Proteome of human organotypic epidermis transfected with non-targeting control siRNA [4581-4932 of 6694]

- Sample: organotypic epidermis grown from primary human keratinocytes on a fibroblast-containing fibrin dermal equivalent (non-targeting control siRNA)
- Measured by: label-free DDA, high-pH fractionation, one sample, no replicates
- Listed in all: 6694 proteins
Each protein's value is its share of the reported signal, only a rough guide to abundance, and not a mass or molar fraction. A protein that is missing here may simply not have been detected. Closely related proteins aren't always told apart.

4581. CCNH – Cyclin-H; 5 ppm
4582. WDR5 – WD repeat-containing protein 5; 5 ppm
4583. EMC10 – ER membrane protein complex subunit 10; 5 ppm
4584. DIMT1 – Dimethyladenosine transferase; 5 ppm
4585. USP22 – Ubiquitin carboxyl-terminal hydrolase 22; 5 ppm
4586. MTR – Methionine synthase; 5 ppm
4587. ST6GALNAC1 – Alpha-N-acetylgalactosaminide alpha-2,6-sialyltransferase 1; 5 ppm
4588. TTC39A – Tetratricopeptide repeat protein 39A; 5 ppm
4589. NUDCD2 – NudC domain-containing protein 2; 5 ppm
4590. SAP30BP – SAP30-binding protein; 5 ppm
4591. ARID1B – AT-rich interactive domain-containing protein 1B; 5 ppm
4592. RIT1 – GTP-binding protein Rit1; 5 ppm
4593. FAM177A1 – Protein FAM177A1; 5 ppm
4594. CD63 – CD63 antigen; 5 ppm
4595. CCZ1/CCZ1B – Vacuolar fusion protein CCZ1 homolog; 5 ppm
4596. RHBDL2 – Rhomboid-related protein 2; 5 ppm
4597. SRXN1 – Sulfiredoxin-1; 5 ppm
4598. KDM5B – Lysine-specific demethylase 5B; 5 ppm
4599. TLE2 – Transducin-like enhancer protein 2; 5 ppm
4600. ANKRD50 – Ankyrin repeat domain-containing protein 50; 5 ppm
4601. SESN3 – Sestrin-3; 5 ppm
4602. PPM1L – Protein phosphatase 1L; 5 ppm
4603. GNPNAT1 – Glucosamine 6-phosphate N-acetyltransferase; 5 ppm
4604. MRPL27 – Large ribosomal subunit protein bL27m; 5 ppm
4605. CTIF – CBP80/20-dependent translation initiation factor; 5 ppm
4606. HECA – Headcase protein homolog; 5 ppm
4607. NLE1 – Notchless protein homolog 1; 5 ppm
4608. THEM5 – Acyl-coenzyme A thioesterase THEM5; 5 ppm
4609. BACC1 – BPTF-associated chromatin complex component 1; 5 ppm
4610. ASAP1 – Arf-GAP with SH3 domain, ANK repeat and PH domain-containing protein 1; 5 ppm
4611. AKAP8 – A-kinase anchor protein 8; 4.9 ppm
4612. CA9 – Carbonic anhydrase 9; 4.9 ppm
4613. MTFMT – Methionyl-tRNA formyltransferase, mitochondrial; 4.9 ppm
4614. NOTCH1 – Neurogenic locus notch homolog protein 1; 4.9 ppm
4615. B3GNT8 – UDP-GlcNAc:betaGal beta-1,3-N-acetylglucosaminyltransferase 8; 4.9 ppm
4616. NUDT8 – Mitochondrial coenzyme A diphosphatase NUDT8; 4.9 ppm
4617. PTPMT1 – Phosphatidylglycerophosphatase and protein-tyrosine phosphatase 1; 4.9 ppm
4618. USP54 – Ubiquitin carboxyl-terminal hydrolase 54; 4.9 ppm
4619. NAA16 – N-alpha-acetyltransferase 16, NatA auxiliary subunit; 4.9 ppm
4620. B4E3H1 – Supervillin; 4.9 ppm
4621. MED17 – Mediator of RNA polymerase II transcription subunit 17; 4.9 ppm
4622. CDC42EP4 – Cdc42 effector protein 4; 4.9 ppm
4623. ABCB8 – Mitochondrial potassium channel ATP-binding subunit; 4.9 ppm
4624. KRT3 – Keratin, type II cytoskeletal 3; 4.9 ppm
4625. STX6 – Syntaxin-6; 4.9 ppm
4626. PTGES – Prostaglandin E synthase; 4.9 ppm
4627. ERF – ETS domain-containing transcription factor ERF; 4.9 ppm
4628. SUGP1 – SURP and G-patch domain-containing protein 1; 4.9 ppm
4629. STRBP – Spermatid perinuclear RNA-binding protein; 4.9 ppm
4630. ZFYVE16 – Zinc finger FYVE domain-containing protein 16; 4.8 ppm
4631. RPAP2 – Putative RNA polymerase II subunit B1 CTD phosphatase RPAP2; 4.8 ppm
4632. GPC6 – Glypican-6; 4.8 ppm
4633. RGS3 – Regulator of G-protein signaling 3; 4.8 ppm
4634. LAMC1 – Laminin subunit gamma-1; 4.8 ppm
4635. PABPN1 – Polyadenylate-binding protein 2; 4.8 ppm
4636. SAA2/SAA1 – Serum amyloid A-2 protein; 4.8 ppm
4637. FBXO45 – F-box/SPRY domain-containing protein 1; 4.8 ppm
4638. NR3C1 – Glucocorticoid receptor; 4.8 ppm
4639. UXS1 – UDP-glucuronic acid decarboxylase 1; 4.8 ppm
4640. DNASE1L2 – Deoxyribonuclease-1-like 2; 4.8 ppm
4641. FEZ2 – Fasciculation and elongation protein zeta-2; 4.8 ppm
4642. ARVCF – Splicing regulator ARVCF; 4.8 ppm
4643. UBAC1 – Ubiquitin-associated domain-containing protein 1; 4.8 ppm
4644. SETDB1 – Histone-lysine N-methyltransferase SETDB1; 4.8 ppm
4645. GOLGA1 – Golgin subfamily A member 1; 4.8 ppm
4646. DDX31 – ATP-dependent DNA helicase DDX31; 4.8 ppm
4647. TRIM65 – E3 ubiquitin-protein ligase TRIM65; 4.8 ppm
4648. BLOC1S4 – Biogenesis of lysosome-related organelles complex 1 subunit 4; 4.8 ppm
4649. SURF1 – Surfeit locus protein 1; 4.8 ppm
4650. CMPK2 – UMP-CMP kinase 2, mitochondrial; 4.8 ppm
4651. PRKAR2B – cAMP-dependent protein kinase type II-beta regulatory subunit; 4.7 ppm
4652. NSUN4 – 5-cytosine rRNA methyltransferase NSUN4; 4.7 ppm
4653. CORO1A – Coronin-1A; 4.7 ppm
4654. SLC29A1 – Equilibrative nucleoside transporter 1; 4.7 ppm
4655. WDR24 – GATOR2 complex protein WDR24; 4.7 ppm
4656. I6TRR8 – non-specific serine/threonine protein kinase; 4.7 ppm
4657. TOR2A – Torsin-2A; 4.7 ppm
4658. SASH1 – SAM and SH3 domain-containing protein 1; 4.7 ppm
4659. CLIP4 – CAP-Gly domain-containing linker protein 4; 4.7 ppm
4660. CEP97 – Centrosomal protein of 97 kDa; 4.7 ppm
4661. CIC – Protein capicua homolog; 4.7 ppm
4662. RIPK3 – Receptor-interacting serine/threonine-protein kinase 3; 4.7 ppm
4663. ARHGAP29 – Rho GTPase-activating protein 29; 4.7 ppm
4664. MAU2 – MAU2 chromatid cohesion factor homolog; 4.7 ppm
4665. SLC2A9 – Solute carrier family 2, facilitated glucose transporter member 9; 4.7 ppm
4666. CUTC – Copper homeostasis protein cutC homolog; 4.7 ppm
4667. STBD1 – Starch-binding domain-containing protein 1; 4.7 ppm
4668. PRORP – Mitochondrial ribonuclease P catalytic subunit; 4.7 ppm
4669. STK26 – Serine/threonine-protein kinase 26; 4.7 ppm
4670. SYTL2 – Synaptotagmin-like protein 2; 4.7 ppm
4671. NDUFA6 – NADH dehydrogenase [ubiquinone] 1 alpha subcomplex subunit 6; 4.7 ppm
4672. TYRP1 – 5,6-dihydroxyindole-2-carboxylic acid oxidase; 4.7 ppm
4673. LIPM – Lipase member M; 4.7 ppm
4674. SLC16A1 – Monocarboxylate transporter 1; 4.7 ppm
4675. UXT – Protein UXT; 4.7 ppm
4676. FZD6 – Frizzled-6; 4.6 ppm
4677. SECTM1 – Secreted and transmembrane protein 1; 4.6 ppm
4678. GCC2 – GRIP and coiled-coil domain-containing protein 2; 4.6 ppm
4679. DDX55 – ATP-dependent RNA helicase DDX55; 4.6 ppm
4680. GFOD2 – Glucose-fructose oxidoreductase domain-containing protein 2; 4.6 ppm
4681. PIGA – Phosphatidylinositol N-acetylglucosaminyltransferase subunit A; 4.6 ppm
4682. FAR1 – Fatty acyl-CoA reductase 1; 4.6 ppm
4683. CRTC2 – CREB-regulated transcription coactivator 2; 4.6 ppm
4684. SLC9A6 – Sodium/hydrogen exchanger 6; 4.6 ppm
4685. PRAF2 – PRA1 family protein 2; 4.6 ppm
4686. TYK2 – Non-receptor tyrosine-protein kinase TYK2; 4.6 ppm
4687. CDK11B – Cyclin-dependent kinase 11B; 4.6 ppm
4688. SERPINA12 – Serpin A12; 4.6 ppm
4689. ACTR5 – Actin-related protein 5; 4.6 ppm
4690. GAB1 – GRB2-associated-binding protein 1; 4.6 ppm
4691. TMEM120A – Transmembrane protein 120A; 4.6 ppm
4692. BRI3BP – BRI3-binding protein; 4.6 ppm
4693. VAMP8 – Vesicle-associated membrane protein 8; 4.6 ppm
4694. MMGT1 – ER membrane protein complex subunit 5; 4.6 ppm
4695. GTPBP6 – Putative GTP-binding protein 6; 4.6 ppm
4696. GSTT2B/GSTT2 – Glutathione S-transferase theta-2B; 4.6 ppm
4697. PAK1 – Serine/threonine-protein kinase PAK 1; 4.6 ppm
4698. XRCC4 – DNA repair protein XRCC4; 4.6 ppm
4699. RPS6KA5 – Ribosomal protein S6 kinase alpha-5; 4.6 ppm
4700. ORMDL1 – ORM1-like protein 1; 4.6 ppm
4701. RC3H2 – Roquin-2; 4.6 ppm
4702. H1-1 – Histone H1.1; 4.6 ppm
4703. AKAP10 – A-kinase anchor protein 10, mitochondrial; 4.6 ppm
4704. CCDC127 – Coiled-coil domain-containing protein 127; 4.6 ppm
4705. PRPF39 – Pre-mRNA-processing factor 39; 4.6 ppm
4706. ARHGAP23 – Rho GTPase-activating protein 23; 4.6 ppm
4707. NSMAF – Protein FAN; 4.6 ppm
4708. MRPL40 – Large ribosomal subunit protein mL40; 4.6 ppm
4709. IRAK1 – Interleukin-1 receptor-associated kinase 1; 4.6 ppm
4710. PEX14 – Peroxisomal membrane protein PEX14; 4.6 ppm
4711. AAMDC – Mth938 domain-containing protein; 4.6 ppm
4712. URGCP – Up-regulator of cell proliferation; 4.6 ppm
4713. ABHD2 – Monoacylglycerol lipase ABHD2; 4.5 ppm
4714. SEC14L1 – SEC14-like protein 1; 4.5 ppm
4715. TASOR – Protein TASOR; 4.5 ppm
4716. IP6K1 – Inositol hexakisphosphate kinase 1; 4.5 ppm
4717. NDST1 – Bifunctional heparan sulfate N-deacetylase/N-sulfotransferase 1; 4.5 ppm
4718. IRF5 – Interferon regulatory factor 5; 4.5 ppm
4719. RGS10 – Regulator of G-protein signaling 10; 4.5 ppm
4720. KRR1 – KRR1 small subunit processome component homolog; 4.5 ppm
4721. FTSJ1 – tRNA (cytidine(32)/guanosine(34)-2'-O)-methyltransferase; 4.5 ppm
4722. HNMT – Histamine N-methyltransferase; 4.5 ppm
4723. ST7 – Suppressor of tumorigenicity 7 protein; 4.5 ppm
4724. FBXL8 – F-box/LRR-repeat protein 8; 4.5 ppm
4725. ZNF346 – Zinc finger protein 346; 4.5 ppm
4726. CHD8 – Chromodomain-helicase-DNA-binding protein 8; 4.5 ppm
4727. SUGP2 – SURP and G-patch domain-containing protein 2; 4.5 ppm
4728. SNX30 – Sorting nexin-30; 4.5 ppm
4729. SBF2 – Myotubularin-related protein 13; 4.5 ppm
4730. CWC22 – Pre-mRNA-splicing factor CWC22 homolog; 4.5 ppm
4731. WDR20 – WD repeat-containing protein 20; 4.5 ppm
4732. ORC4 – Origin recognition complex subunit 4; 4.4 ppm
4733. FAP – Prolyl endopeptidase FAP; 4.4 ppm
4734. Kdelr2 – ER lumen protein-retaining receptor 2; 4.4 ppm
4735. TREX1 – Three-prime repair exonuclease 1; 4.4 ppm
4736. DROSHA – Ribonuclease 3; 4.4 ppm
4737. GLRX2 – Glutaredoxin-2, mitochondrial; 4.4 ppm
4738. OASL – 2'-5'-oligoadenylate synthase-like protein; 4.4 ppm
4739. EOGT – EGF domain-specific O-linked N-acetylglucosamine transferase; 4.4 ppm
4740. CLIP2 – CAP-Gly domain-containing linker protein 2; 4.4 ppm
4741. SCD – Stearoyl-CoA desaturase; 4.4 ppm
4742. PPIP5K1 – Inositol hexakisphosphate and diphosphoinositol-pentakisphosphate kinase 1; 4.4 ppm
4743. ZNF316 – Zinc finger protein 316; 4.4 ppm
4744. MAPK7 – Mitogen-activated protein kinase 7; 4.4 ppm
4745. ABHD17C – Alpha/beta hydrolase domain-containing protein 17C; 4.4 ppm
4746. PUS10 – tRNA pseudouridine synthase Pus10; 4.4 ppm
4747. CERS2 – Ceramide synthase 2; 4.4 ppm
4748. SLC35D1 – Nucleotide sugar transporter SLC35D1; 4.4 ppm
4749. POLR3E – DNA-directed RNA polymerase III subunit RPC5; 4.4 ppm
4750. PDZD11 – PDZ domain-containing protein 11; 4.4 ppm
4751. DPH2 – 2-(3-amino-3-carboxypropyl)histidine synthase subunit 2; 4.4 ppm
4752. SCAF8 – SR-related and CTD-associated factor 8; 4.4 ppm
4753. AMMECR1 – Nuclear protein AMMECR1; 4.4 ppm
4754. DENND2D – DENN domain-containing protein 2D; 4.4 ppm
4755. METTL15 – 12S rRNA N(4)-cytidine methyltransferase METTL15; 4.4 ppm
4756. NCEH1 – Neutral cholesterol ester hydrolase 1; 4.4 ppm
4757. TMPPE – Transmembrane protein with metallophosphoesterase domain; 4.4 ppm
4758. ELP5 – Elongator complex protein 5; 4.4 ppm
4759. CNKSR1 – Connector enhancer of kinase suppressor of ras 1; 4.4 ppm
4760. SHFL – Shiftless antiviral inhibitor of ribosomal frameshifting protein; 4.4 ppm
4761. TIMM17A – Mitochondrial import inner membrane translocase subunit Tim17-A; 4.4 ppm
4762. DERL2 – Derlin-2; 4.4 ppm
4763. PHLDA3 – Pleckstrin homology-like domain family A member 3; 4.4 ppm
4764. MTHFD2 – Bifunctional methylenetetrahydrofolate dehydrogenase/cyclohydrolase, mitochondrial; 4.4 ppm
4765. FAM83C – Protein FAM83C; 4.3 ppm
4766. PLK3 – Serine/threonine-protein kinase PLK3; 4.3 ppm
4767. METTL14 – N(6)-adenosine-methyltransferase non-catalytic subunit METTL14; 4.3 ppm
4768. VPS37A – Vacuolar protein sorting-associated protein 37A; 4.3 ppm
4769. NOB1 – RNA-binding protein NOB1; 4.3 ppm
4770. cand1; 4.3 ppm
4771. APIP – Methylthioribulose-1-phosphate dehydratase; 4.3 ppm
4772. ALG13 – UDP-N-acetylglucosamine transferase subunit ALG13; 4.3 ppm
4773. SH3BP2 – SH3 domain-binding protein 2; 4.3 ppm
4774. DCTD – Deoxycytidylate deaminase; 4.3 ppm
4775. FERMT2 – Fermitin family homolog 2; 4.3 ppm
4776. EHMT1 – Histone-lysine N-methyltransferase EHMT1; 4.3 ppm
4777. MANSC1 – MANSC domain-containing protein 1; 4.3 ppm
4778. RAB43 – Ras-related protein Rab-43; 4.3 ppm
4779. KXD1 – KxDL motif-containing protein 1; 4.3 ppm
4780. SLC26A6 – Solute carrier family 26 member 6; 4.3 ppm
4781. MYLK – Myosin light chain kinase, smooth muscle; 4.3 ppm
4782. PUS7 – Pseudouridylate synthase 7 homolog; 4.3 ppm
4783. ALG10B/ALG10 – Dol-P-Glc:Glc(2)Man(9)GlcNAc(2)-PP-Dol alpha-1,2-glucosyltransferase; 4.3 ppm
4784. ANKMY2 – Ankyrin repeat and MYND domain-containing protein 2; 4.3 ppm
4785. CEP192 – Centrosomal protein of 192 kDa; 4.3 ppm
4786. MAP3K5 – Mitogen-activated protein kinase kinase kinase 5; 4.3 ppm
4787. MCEE – Methylmalonyl-CoA epimerase, mitochondrial; 4.3 ppm
4788. DLG3 – Disks large homolog 3; 4.3 ppm
4789. CNPY3 – Protein canopy homolog 3; 4.3 ppm
4790. UBP1 – Upstream-binding protein 1; 4.3 ppm
4791. NVL – Nuclear valosin-containing protein-like; 4.3 ppm
4792. PIP – Prolactin-inducible protein; 4.3 ppm
4793. GDPGP1 – GDP-D-glucose phosphorylase 1; 4.3 ppm
4794. DYM – Dymeclin; 4.3 ppm
4795. STUB1 – E3 ubiquitin-protein ligase CHIP; 4.2 ppm
4796. FAM98C – Protein FAM98C; 4.2 ppm
4797. THOC3 – THO complex subunit 3; 4.2 ppm
4798. CRCP – DNA-directed RNA polymerase III subunit RPC9; 4.2 ppm
4799. CWC27 – Spliceosome-associated protein CWC27 homolog; 4.2 ppm
4800. VEZT – Vezatin; 4.2 ppm
4801. BTBD9 – BTB/POZ domain-containing protein 9; 4.2 ppm
4802. BCAS1 – Breast carcinoma-amplified sequence 1; 4.2 ppm
4803. RPP38 – Ribonuclease P protein subunit p38; 4.2 ppm
4804. RBM28 – RNA-binding protein 28; 4.2 ppm
4805. NF2 – Merlin; 4.2 ppm
4806. NMT2 – Glycylpeptide N-tetradecanoyltransferase 2; 4.2 ppm
4807. CLN5 – Bis(monoacylglycero)phosphate synthase CLN5; 4.2 ppm
4808. NDUFAF2 – NADH dehydrogenase [ubiquinone] 1 alpha subcomplex assembly factor 2; 4.2 ppm
4809. EHF – ETS homologous factor; 4.2 ppm
4810. CLDND1 – Claudin domain-containing protein 1; 4.2 ppm
4811. LDB1 – LIM domain-binding protein 1; 4.2 ppm
4812. TMEM102 – Transmembrane protein 102; 4.2 ppm
4813. BPTF – Nucleosome-remodeling factor subunit BPTF; 4.2 ppm
4814. WDR73 – Integrator complex assembly factor WDR73; 4.2 ppm
4815. ARHGAP28 – Rho GTPase-activating protein 28; 4.2 ppm
4816. ERCC2 – General transcription and DNA repair factor IIH helicase subunit XPD; 4.2 ppm
4817. PDF – Peptide deformylase, mitochondrial; 4.2 ppm
4818. DAB2IP – Disabled homolog 2-interacting protein; 4.2 ppm
4819. GPAM – Glycerol-3-phosphate acyltransferase 1, mitochondrial; 4.2 ppm
4820. PFDN4 – Prefoldin subunit 4; 4.1 ppm
4821. PIK3CA – Phosphatidylinositol 4,5-bisphosphate 3-kinase catalytic subunit alpha isoform; 4.1 ppm
4822. RCHY1 – RING finger and CHY zinc finger domain-containing protein 1; 4.1 ppm
4823. PLOD2 – Procollagen-lysine,2-oxoglutarate 5-dioxygenase 2; 4.1 ppm
4824. NIPAL2 – NIPA-like protein 2; 4.1 ppm
4825. COX11 – Cytochrome c oxidase assembly protein COX11, mitochondrial; 4.1 ppm
4826. MET – Hepatocyte growth factor receptor; 4.1 ppm
4827. ZMIZ1 – Zinc finger MIZ domain-containing protein 1; 4.1 ppm
4828. ABTB2 – Ankyrin repeat and BTB/POZ domain-containing protein 2; 4.1 ppm
4829. PPP3R1 – Calcineurin subunit B type 1; 4.1 ppm
4830. ZMYM2 – Zinc finger MYM-type protein 2; 4.1 ppm
4831. ELP4 – Elongator complex protein 4; 4.1 ppm
4832. LGALS9 – Galectin-9; 4.1 ppm
4833. FNTA – Protein farnesyltransferase/geranylgeranyltransferase type-1 subunit alpha; 4.1 ppm
4834. DBR1 – Lariat debranching enzyme; 4.1 ppm
4835. TMEM79 – Transmembrane protein 79; 4.1 ppm
4836. ANGEL2 – Protein angel homolog 2; 4.1 ppm
4837. ZYG11B – Protein zyg-11 homolog B; 4.1 ppm
4838. DUOXA1 – Dual oxidase maturation factor 1; 4.1 ppm
4839. WFS1 – Wolframin; 4.1 ppm
4840. SNX17 – Sorting nexin-17; 4.1 ppm
4841. ALG14 – UDP-N-acetylglucosamine transferase subunit ALG14; 4.1 ppm
4842. MYORG – Myogenesis-regulating glycosidase; 4.1 ppm
4843. PDK3 – [Pyruvate dehydrogenase (acetyl-transferring)] kinase isozyme 3, mitochondrial; 4.1 ppm
4844. STX17 – Syntaxin-17; 4.1 ppm
4845. BLTP2 – Bridge-like lipid transfer protein family member 2; 4 ppm
4846. TNK2 – Activated CDC42 kinase 1; 4 ppm
4847. MED18 – Mediator of RNA polymerase II transcription subunit 18; 4 ppm
4848. SLC1A3 – Excitatory amino acid transporter 1; 4 ppm
4849. PARS2 – Probable proline--tRNA ligase, mitochondrial; 4 ppm
4850. KYAT1 – Kynurenine--oxoglutarate transaminase 1; 4 ppm
4851. DVL2 – Segment polarity protein dishevelled homolog DVL-2; 4 ppm
4852. LARP7 – La-related protein 7; 4 ppm
4853. DDB2 – DNA damage-binding protein 2; 4 ppm
4854. MUL1 – Mitochondrial ubiquitin ligase activator of NFKB 1; 4 ppm
4855. GNL2 – Nucleolar GTP-binding protein 2; 4 ppm
4856. FYTTD1 – UAP56-interacting factor; 4 ppm
4857. ZBTB7B – Zinc finger and BTB domain-containing protein 7B; 4 ppm
4858. SMARCA2 – SWI/SNF-related matrix-associated actin-dependent regulator of chromatin subfamily A member 2; 4 ppm
4859. FHIP1B – FHF complex subunit HOOK-interacting protein 1B; 4 ppm
4860. CBX1 – Chromobox protein homolog 1; 4 ppm
4861. REEP3 – Receptor expression-enhancing protein 3; 4 ppm
4862. KCTD21 – BTB/POZ domain-containing protein KCTD21; 4 ppm
4863. RFC1 – Replication factor C subunit 1; 4 ppm
4864. MFSD12 – Major facilitator superfamily domain-containing protein 12; 4 ppm
4865. TSEN34 – tRNA-splicing endonuclease subunit Sen34; 4 ppm
4866. C1GALT1 – Glycoprotein-N-acetylgalactosamine 3-beta-galactosyltransferase 1; 4 ppm
4867. TBC1D24 – TBC1 domain family member 24; 4 ppm
4868. HOPX – Homeodomain-only protein; 4 ppm
4869. RBM15B – Putative RNA-binding protein 15B; 4 ppm
4870. SETD1A – Histone-lysine N-methyltransferase SETD1A; 4 ppm
4871. GSTCD – Glutathione S-transferase C-terminal domain-containing protein; 4 ppm
4872. MARS2 – Methionine--tRNA ligase, mitochondrial; 4 ppm
4873. TTC1 – Tetratricopeptide repeat protein 1; 4 ppm
4874. SLC35B2 – Adenosine 3'-phospho 5'-phosphosulfate transporter 1; 4 ppm
4875. B4GALT4 – Beta-1,4-galactosyltransferase 4; 3.9 ppm
4876. CCDC134 – Coiled-coil domain-containing protein 134; 3.9 ppm
4877. PKP4 – Plakophilin-4; 3.9 ppm
4878. NFS1 – Cysteine desulfurase; 3.9 ppm
4879. EDEM3 – ER degradation-enhancing alpha-mannosidase-like protein 3; 3.9 ppm
4880. RREB1 – Ras-responsive element-binding protein 1; 3.9 ppm
4881. NFIC – Nuclear factor 1 C-type; 3.9 ppm
4882. TECPR2 – Tectonin beta-propeller repeat-containing protein 2; 3.9 ppm
4883. TERF2IP – Telomeric repeat-binding factor 2-interacting protein 1; 3.9 ppm
4884. POLRMT – DNA-directed RNA polymerase, mitochondrial; 3.9 ppm
4885. RAPGEF4 – Rap guanine nucleotide exchange factor 4; 3.9 ppm
4886. USP43 – Ubiquitin carboxyl-terminal hydrolase 43; 3.9 ppm
4887. PPP3CB – Serine/threonine-protein phosphatase 2B catalytic subunit beta isoform; 3.9 ppm
4888. BCL10 – B-cell lymphoma/leukemia 10; 3.9 ppm
4889. KLHDC4 – Kelch domain-containing protein 4; 3.9 ppm
4890. COBL – Protein cordon-bleu; 3.9 ppm
4891. EML1 – Echinoderm microtubule-associated protein-like 1; 3.9 ppm
4892. Hs2st1 – Heparan sulfate 2-O-sulfotransferase 1; 3.9 ppm
4893. TRMT10A – tRNA methyltransferase 10 homolog A; 3.9 ppm
4894. UBXN2A – UBX domain-containing protein 2A; 3.9 ppm
4895. NECTIN2 – Nectin-2; 3.9 ppm
4896. THNSL1 – Threonine synthase-like 1; 3.9 ppm
4897. TRIM33 – E3 ubiquitin-protein ligase TRIM33; 3.9 ppm
4898. PPP1R37 – Protein phosphatase 1 regulatory subunit 37; 3.9 ppm
4899. B3GNT3 – N-acetyllactosaminide beta-1,3-N-acetylglucosaminyltransferase 3; 3.8 ppm
4900. URI1 – Unconventional prefoldin RPB5 interactor 1; 3.8 ppm
4901. USP20 – Ubiquitin carboxyl-terminal hydrolase 20; 3.8 ppm
4902. MRPL41 – Large ribosomal subunit protein mL41; 3.8 ppm
4903. UTP6 – U3 small nucleolar RNA-associated protein 6 homolog; 3.8 ppm
4904. PTPN9 – Tyrosine-protein phosphatase non-receptor type 9; 3.8 ppm
4905. SHKBP1 – SH3KBP1-binding protein 1; 3.8 ppm
4906. PSG2 – Pregnancy-specific beta-1-glycoprotein 2; 3.8 ppm
4907. GMEB2 – Glucocorticoid modulatory element-binding protein 2; 3.8 ppm
4908. NHP2 – H/ACA ribonucleoprotein complex subunit 2; 3.8 ppm
4909. TMPRSS13 – Transmembrane protease serine 13; 3.8 ppm
4910. ATPAF2 – ATP synthase mitochondrial F1 complex assembly factor 2; 3.8 ppm
4911. STK11 – Serine/threonine-protein kinase STK11; 3.8 ppm
4912. CWF19L1 – CWF19-like protein 1; 3.8 ppm
4913. HAX1 – HCLS1-associated protein X-1; 3.8 ppm
4914. TRAF7 – E3 ubiquitin-protein ligase TRAF7; 3.8 ppm
4915. ENDOG – Endonuclease G, mitochondrial; 3.8 ppm
4916. KIAA1671 – Uncharacterized protein KIAA1671; 3.8 ppm
4917. MMP13 – Collagenase 3; 3.8 ppm
4918. DUSP11 – RNA/RNP complex-1-interacting phosphatase; 3.8 ppm
4919. OSTM1 – Osteopetrosis-associated transmembrane protein 1; 3.8 ppm
4920. TCF20 – Transcription factor 20; 3.7 ppm
4921. POMGNT1 – Protein O-linked-mannose beta-1,2-N-acetylglucosaminyltransferase 1; 3.7 ppm
4922. TAGLN3 – Transgelin-3; 3.7 ppm
4923. PEX16 – Peroxisomal membrane protein PEX16; 3.7 ppm
4924. CANT1 – Soluble calcium-activated nucleotidase 1; 3.7 ppm
4925. ATE1 – Arginyl-tRNA--protein transferase 1; 3.7 ppm
4926. SMARCAD1 – SWI/SNF-related matrix-associated actin-dependent regulator of chromatin subfamily A containing DEAD/H box 1; 3.7 ppm
4927. Fam50a – Protein FAM50A; 3.7 ppm
4928. NFATC2 – Nuclear factor of activated T-cells, cytoplasmic 2; 3.7 ppm
4929. TTC19 – Tetratricopeptide repeat protein 19, mitochondrial; 3.7 ppm
4930. MCUR1 – Mitochondrial calcium uniporter regulator 1; 3.7 ppm
4931. ACE2 – Angiotensin-converting enzyme 2; 3.7 ppm
4932. CCND1 – G1/S-specific cyclin-D1; 3.7 ppm